# ROGDI Protein rogdi homolog in Macaca fascicularis

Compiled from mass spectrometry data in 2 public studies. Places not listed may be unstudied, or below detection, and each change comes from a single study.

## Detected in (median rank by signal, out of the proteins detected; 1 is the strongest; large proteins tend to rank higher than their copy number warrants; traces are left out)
* cerebral cortex; no. 1500 of 5300 (1 study)
* spinal cord; no. 2700 of 5200 (1 study)

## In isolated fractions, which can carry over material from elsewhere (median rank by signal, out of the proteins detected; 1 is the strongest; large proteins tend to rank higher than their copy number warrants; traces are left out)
* cerebral cortex, synaptosomes; no. 880 of 7900 (1 study)